## Staphylococcus aureus Uncharacterized protein (SAUSA300_1665)

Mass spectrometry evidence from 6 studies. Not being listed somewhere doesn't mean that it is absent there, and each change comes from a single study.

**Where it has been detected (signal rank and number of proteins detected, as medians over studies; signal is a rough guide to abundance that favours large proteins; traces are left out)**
cultured cells | #560 of 1400 (6 studies, 440 to 680)

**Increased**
Staphylococcus aureus USA300 LAC wild-type cells grown in TSB | 500 µM 2,2-dipyridyl (6 h) vs untreated | 1.6-fold (n=3)

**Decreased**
Staphylococcus aureus USA300 Lac (JE2) cells | 6 µM L15 (5 h) vs DMSO | 7.9-fold (n=4)
secreted proteins from Staphylococcus aureus USA300 LAC cultures grown in TSB | 16 h vs 3 h of growth | 2.5-fold (n=4)